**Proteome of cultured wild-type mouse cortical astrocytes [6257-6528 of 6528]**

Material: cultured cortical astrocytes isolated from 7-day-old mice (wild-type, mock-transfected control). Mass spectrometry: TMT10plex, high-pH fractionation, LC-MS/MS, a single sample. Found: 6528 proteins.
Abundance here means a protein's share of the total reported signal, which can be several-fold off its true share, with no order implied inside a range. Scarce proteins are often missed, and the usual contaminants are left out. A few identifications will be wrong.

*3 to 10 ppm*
Protein 6430548M08Rik (6430548M08Rik)
ATP-binding cassette sub-family A member 7 (ABCA7)
Adrenocortical dysplasia protein (Acd)
Acyl-coenzyme A thioesterase 1 (Acot1)
Adenylate cyclase type 7 (Adcy7)
Protein Adgre5 (Adgre5)
Protein 1700037H04Rik (Adissp)
Apoptosis-enhancing nuclease (Aen)
Aftiphilin (Aftph)
Transcription factor Gibbin (Ahdc1)
ALS2 C-terminal-like protein (Als2cl)
Acidic leucine-rich nuclear phosphoprotein 32 family member E (ANP32E)
AP-4 complex subunit mu-1 (Ap4m1)
AP-5 complex subunit beta-1 (Ap5b1)
Rho GTPase-activating protein 31 (Arhgap31)
Protein Arhgap9 (ARHGAP9)
AT-rich interactive domain-containing protein 4A (Arid4a)
ADP-ribosylation factor-like 6 interacting protein 4 (ARL6IP4)
Armadillo repeat-containing X-linked protein 3 (Armcx3)
Protein Atad2b (ATAD2B)
ATPase family AAA domain-containing protein 5 (Atad5)
Autophagy-related 10 (Yeast), isoform CRA_a (ATG10)
Cysteine protease ATG4B (ATG4B)
ATPase, H+ transporting, lysosomal V1 subunit G1 (ATP6V1G1)
Phospholipid-transporting ATPase (ATP8B2)
Cell death regulator Aven (Aven)
[3-methyl-2-oxobutanoate dehydrogenase [lipoamide]] kinase, mitochondrial (BCKDK)
BCLAF1 and THRAP3 family member 3 (Bclaf3)
BEN domain-containing protein 3 (Bend3)
Mitotic checkpoint serine/threonine-protein kinase BUB1 beta (Bub1b)
Complement C1q subcomponent subunit C (C1qc)
Caspase activity and apoptosis inhibitor 1 (Caap1)
Coiled-coil domain-containing protein 88B (Ccdc88b)
Coiled-coil domain-containing protein 91 (Ccdc91)
Cyclin-A2 (CCNA2)
G2/mitotic-specific cyclin-B2 (Ccnb2)
Codanin-1 (Cdan1)
Cdc42 effector protein 1 (CDC42EP1)
Cyclin-dependent kinase 10 (Cdk10)
Mitochondrial tRNA methylthiotransferase CDK5RAP1 (Cdk5rap1)
Cyclin-dependent kinase 4 inhibitor C (Cdkn2c)
Centromere protein C (Cenpc)
Centromere protein Q (Cenpq)
Centrosomal protein of 104 kDa (Cep104)
Centrosomal protein of 135 kDa (Cep135)
Chromatin accessibility complex 1, isoform CRA_a (CHRAC1)
Carbohydrate sulfotransferase 14 (CHST14)
Cap-specific mRNA (nucleoside-2'-O-)-methyltransferase 2 (Cmtr2)
Cytochrome c oxidase assembly factor 5 (Coa5)
COMM domain containing 1 (COMMD1)
Cytochrome c oxidase subunit 6A1, mitochondrial (Cox6a1)
Cleavage and polyadenylation specific factor 4 isoform 1 (CPSF4)
Beta/gamma crystallin domain-containing protein 3 (Crybg3)
Cytochrome P450 CYP2D22 (CYP2D22)
Cholesterol 24-hydroxylase (CYP46A1)
DCN1-like protein (DCUN1D2)
Probable ATP-dependent RNA helicase DDX28 (Ddx28)
Probable ATP-dependent RNA helicase DDX49 (Ddx49)
O-acyltransferase (DGAT1)
DNA replication ATP-dependent helicase/nuclease DNA2 (Dna2)
DnaJ homolog subfamily C member 21 (Dnajc21)
DnaJ homolog subfamily C member 28 (DNAJC28)
Probable E3 ubiquitin-protein ligase DTX3 (DTX3)
Dihydrouridine synthase 2-like (SMM1, S. cerevisiae) (DUS2)
Transcription factor E2F5 (E2F5)
E2F-associated phosphoprotein (Eapp)
Protein ECT2 (Ect2)
ER degradation-enhancing alpha-mannosidase-like protein 1 (Edem1)
Endonuclease/exonuclease/phosphatase family domain-containing protein 1 (Eepd1)
Eukaryotic translation initiation factor 4E-binding protein 1 (Eif4ebp1)
Eukaryotic translation initiation factor 4E-binding protein 2 (Eif4ebp2)
Eukaryotic translation initiation factor 4E transporter (EIF4ENIF1)
ELAV-like protein (ELAVL2)
RNA polymerase II elongation factor ELL (Ell)
Elongation of very long chain fatty acids protein (ELOVL1)
ETS translocation variant 4 (ETV4)
Family with sequence similarity 171, member A1 (FAM171A1)
Extracellular serine/threonine protein kinase FAM20C (Fam20c)
Fanconi anemia group A protein homolog (FANCA)
F-box/LRR-repeat protein 16 (Fbxl16)
F-box/LRR-repeat protein 4 (Fbxl4)
F-box/WD repeat-containing protein 5 (FBXW5)
rRNA-processing protein FCF1 homolog (FCF1)
High affinity immunoglobulin gamma Fc receptor I (Fcgr1)
Fasciculation and elongation protein zeta-2 (FEZ2)
FGFR1 oncogene partner 2 homolog (Fgfr1op2)
Fidgetin-like protein 1 (Fignl1)
Ferric-chelate reductase 1 (FRRS1)
G2/M phase-specific E3 ubiquitin-protein ligase (G2E3)
GRB2-associated and regulator of MAPK protein (Garem1)
GAS2-like protein 3 (GAS2L3)
Intron Large complex component GCFC2 (Gcfc2)
ADP-ribosylation factor-binding protein GGA3 (GGA3)
Gamma-glutamylaminecyclotransferase (GGACT)
Glycerol kinase 5 (Gk5)
GON-4-like protein (GON4L)
GPN-loop GTPase 3 (Gpn3)
G protein-coupled receptor kinase 6 (Grk6)
General transcription factor II H, polypeptide 2, isoform CRA_a (GTF2H2)
General transcription factor IIH subunit 4 (GTF2H4)
Histone deacetylase 7 (HDAC7)
Protein Hook homolog 2 (Hook2)
Inhibitor of nuclear factor kappa-B kinase subunit epsilon (IKBKE)
Isochorismatase domain-containing protein 2A (Isoc2a)
Inositol 1,4,5-trisphosphate receptor-interacting protein-like 2 (Itpripl2)
Protein jagunal homolog 1 (Jagn1)
Josephin-2 (JOSD2)
Histone acetyltransferase KAT5 (Kat5)
Histone acetyltransferase KAT8 (Kat8)
Lysine-specific demethylase 4B (Kdm4b)
Protein KHNYN (Khnyn)
Kinesin-like protein KIF16B (Kif16b)
Kinesin-like protein (KIFC5B)
Kelch-like 7 (Drosophila), isoform CRA_c (KLHL7)
Protein KTI12 homolog (Kti12)
Leukocyte immunoglobulin-like receptor subfamily B member 4B (Lilrb4b)
Protein lin-28 homolog A (Lin28a)
Low-density lipoprotein receptor-related protein 11 (LRP11)
Leucine-rich repeat and WD repeat-containing protein 1 (LRWD1)
Dual-specificity mitogen-activated protein kinase kinase 6 (MAP2K6)
Mitogen-activated protein kinase kinase kinase 5 (MAP3K5)
Mitogen-activated protein kinase kinase kinase 6 (Map3k6)
Mitogen-activated protein kinase (MAPK7)
Methyl-CpG-binding domain protein 1 (MBD1)
Methyl-CpG-binding domain protein 2 (Mbd2)
Mapk-regulated corepressor-interacting protein 1 (Mcrip1)
Glutathione S-transferase 3, mitochondrial (Mgst3)
[F-actin]-monooxygenase MICAL3 (Mical3)
Mid1 interacting protein 1 (Gastrulation specific G12-like (Zebrafish)), isoform CRA_b (MID1IP1)
Multiple inositol polyphosphate phosphatase 1 (Minpp1)
CDK-activating kinase assembly factor MAT1 (Mnat1)
Myeloid cell nuclear differentiation antigen-like protein (MNDAL)
Vacuolar fusion protein MON1 homolog A (MON1A)
Methionyl-tRNA formyltransferase, mitochondrial (Mtfmt)
Mitochondrial fission process protein 1 (Mtfp1)
Bifunctional methylenetetrahydrofolate dehydrogenase/cyclohydrolase 2, mitochondrial (Mthfd2l)
Metastasis suppressor 1, isoform CRA_e (MTSS1)
Protein MTSS 2 (Mtss2)
Multivesicular body subunit 12A (Mvb12a)
N-acetylglucosamine-1-phosphodiester alpha-N-acetylglucosaminidase (Nagpa)
Condensin-2 complex subunit G2 (Ncapg2)
NCK-interacting protein with SH3 domain (Nckipsd)
Nuclear receptor coactivator 2 (NCOA2)
NEDD4 family-interacting protein 1 (Ndfip1)
NADPH-dependent diflavin oxidoreductase 1 (Ndor1)
Bifunctional heparan sulfate N-deacetylase/N-sulfotransferase 2 (Ndst2)
Neuroguidin (Ngdn)
Neugrin (Ngrn)
NLR family CARD domain-containing protein 4 (Nlrc4)
N-myc-interactor (Nmi)
Nucleolar protein 16 (NOP16)
Nucleolar protein 9 (Nop9)
Non-structural maintenance of chromosomes element 3 homolog (Nsmce3)
BDNF/NT-3 growth factors receptor (Ntrk2)
Nucleolar and spindle-associated protein 1 (Nusap1)
2'-5'-oligoadenylate synthase-like protein 1 (Oasl1)
N-glycosylase/DNA lyase (Ogg1)
Origin recognition complex subunit 4 (Orc4)
Ubiquitin thioesterase OTUB2 (Otub2)
PAX-interacting protein 1 (Paxip1)
Phosphodiesterase (PDE3A)
3',5'-cyclic-AMP phosphodiesterase 4A (Pde4a)
PDZ and LIM domain protein 3 (Pdlim3)
[Pyruvate dehydrogenase [acetyl-transferring]]-phosphatase 2, mitochondrial (Pdp2)
All trans-polyprenyl-diphosphate synthase PDSS1 (Pdss1)
PHD finger protein 19 (Phf19)
Pyridoxal phosphate phosphatase PHOSPHO2 (Phospho2)
Phosphatidylinositol 4,5-bisphosphate 3-kinase catalytic subunit delta isoform (PIK3CD)
Phosphatidylinositol-specific phospholipase C, X domain containing 3 (Plcxd3)
Plexin-A3 (Plxna3)
DNA-directed RNA polymerases I and III subunit RPAC2 (Polr1d)
DNA-directed RNA polymerase I subunit RPA12 (Polr1h)
DNA-directed RNA polymerase II subunit RPB4 (Polr2d)
Protein O-mannose kinase (Pomk)
Protein phosphatase 1E (PPM1E)
SAPS domain family, member 2, isoform CRA_a (PPP6R2)
Polyglutamine-binding protein 1 (PQBP1)
cAMP-dependent protein kinase type I-beta regulatory subunit (PRKAR1B)
Serine/threonine-protein kinase D2 (Prkd2)
Prominin-1 (PROM1)
Proteasome assembly chaperone 3 (Psmg3)
Pentatricopeptide repeat-containing protein 1, mitochondrial (Ptcd1)
Protein Rapgef6 (RAPGEF6)
Ras association domain-containing protein 5 (Rassf5)
MCG9666, isoform CRA_d (RBM7)
ATP-dependent DNA helicase Q4 (RECQL4)
Transcription factor RelB (Relb)
Replication initiator 1 (REPIN1)
Reticulophagy regulator 2 (Retreg2)
Protein 2810428I15Rik (Rex1bd)
Ral guanine nucleotide dissociation stimulator-like 2 (Rgl2)
Regulator of G-protein signaling 14 (Rgs14)
Serine/threonine-protein kinase RIO2 (Riok2)
Required for meiotic nuclear division protein 1 homolog (Rmnd1)
Ribonuclease H2 subunit C (Rnaseh2c)
E3 ubiquitin-protein ligase RNF130 (RNF130)
Protein fantom (Rpgrip1l)
RRP15-like protein (Rrp15)
Sestrin-3 (Sesn3)
Protein Setd1a (SETD1A)
SH2B adapter protein 2 (Sh2b2)
SH3 and PX domain-containing protein 2A (Sh3pxd2a)
Thiamine transporter 1 (Slc19a2)
Solute carrier family 2, facilitated glucose transporter member 6 (Slc2a6)
Zinc transporter 6 (SLC30A6)
Glucose-6-phosphate exchanger SLC37A2 (Slc37a2)
Probable RNA polymerase II nuclear localization protein SLC7A6OS (Slc7a6os)
Ribosome biogenesis protein SLX9 homolog (Slx9)
Survival of motor neuron-related-splicing factor 30 (Smndc1)
Small nuclear ribonucleoprotein E (Snrpe)
RNA polymerase II subunit A C-terminal domain phosphatase SSU72 (Ssu72)
AMSH-like protease (Stambpl1)
Syntabulin (Sybu)
Transcription initiation factor TFIID subunit 5 (TAF5)
tRNA (guanosine(18)-2'-O)-methyltransferase TARBP1 (Tarbp1)
TBC1 domain family member 25 (Tbc1d25)
T-complex protein 11-like protein 2 (Tcp11l2)
9630033F20Rik protein (TIGAR)
Mitochondrial import inner membrane translocase subunit Tim10 B (Timm10b)
Mitochondrial import inner membrane translocase subunit Tim13 (Timm13)
Transmembrane and coiled-coil domain-containing protein 6 (Tmco6)
Transmembrane protein 176A (TMEM176A)
Transmembrane protein 94 (Tmem94)
Transmembrane and ubiquitin-like domain-containing protein 2 (TMUB2)
Trinucleotide repeat-containing gene 6B protein (Tnrc6b)
Prosalusin (TOR2A)
Trophoblast glycoprotein (Tpbg)
Two pore calcium channel protein 1 (Tpcn1)
Targeting protein for Xklp2 (Tpx2)
TNF receptor-associated factor 5 (Traf5)
Transcription intermediary factor 1-alpha (TRIM24)
Zinc finger protein RFP (Trim27)
E3 ubiquitin-protein ligase TRIM41 (Trim41)
tRNA-splicing endonuclease subunit Sen54 (Tsen54)
Tetraspanin-9 (Tspan9)
Alpha-tocopherol transfer protein-like (TTPAL)
Tubulin alpha-8 chain (Tuba8)
Tubulin epsilon chain (Tube1)
Thioredoxin, mitochondrial (TXN2)
Thioredoxin-interacting protein (Txnip)
tRNA wybutosine-synthesizing protein 3 homolog (TYW3)
Ubiquitin-conjugating enzyme E2 B (UBE2B)
MCG20927, isoform CRA_b (UBE2S)
Upstream-binding protein 1 (Ubp1)
Ubiquitin carboxyl-terminal hydrolase 28 (Usp28)
rRNA-processing protein UTP23 homolog (Utp23)
Guanine nucleotide exchange factor VAV2 (Vav2)
Protein N-lysine methyltransferase METTL21D (Vcpkmt)
Vacuolar ATPase assembly protein VMA22 (Vma22)
Actin nucleation-promoting factor WAS (Was)
RCC1-like G exchanging factor-like protein (WBSCR16)
Histone-lysine N-methyltransferase NSD3 (WHSC1L1)
Transcriptional coactivator YAP1 (Yap1)
Y-box-binding protein 3 (Ybx3)
Zinc finger CCCH domain-containing protein 4 (ZC3H4)
Protein Zfc3h1 (ZFC3H1)
Protein Zfp871 (ZFP871)
Zinc finger matrin type 3 (ZMAT3)
Protein Zmym1 (ZMYM1)
Zinc finger protein 143 (Znf143)
Zinc finger protein 511 (Znf511)
Zinc finger protein 654 (Znf654)
E3 ubiquitin-protein ligase ZNRF2 (ZNRF2)

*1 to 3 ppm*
Protein Abitram (Abitram)
DNA replication complex GINS protein SLD5 (Gins4)
Putative GTP-binding protein 6 (GTPBP6)
Proline and serine-rich protein 1 (Proser1)
Ribosomal protein S6 kinase (RPS6KA6)
Serum response factor-binding protein 1 (Srfbp1)
Suppressor of fused homolog (SUFU)
Uracil-DNA glycosylase (Ung)
Protein Zbtb10 (ZBTB10)